Title: ANKFY1 (Ankyrin repeat and FYVE domain containing 1) in Equus caballus

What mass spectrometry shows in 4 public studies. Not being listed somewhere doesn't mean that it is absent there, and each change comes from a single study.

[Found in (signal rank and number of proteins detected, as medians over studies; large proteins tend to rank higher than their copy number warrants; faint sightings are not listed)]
* common digital extensor tendon — rank 1900 of 3800 (1 study)
* deep digital flexor tendon — rank 1900 of 3900 (1 study)
* superficial digital flexor tendon — rank 2300 of 4600 (1 study)
* myofibroblasts — rank 2000 of 3200 (1 study)
* right atrium — rank 2300 of 3900 (2 studies, 1800 to 2800)
* left atrium — rank 3000 of 4500 (1 study)
* right ventricle — rank 3000 of 4600 (1 study)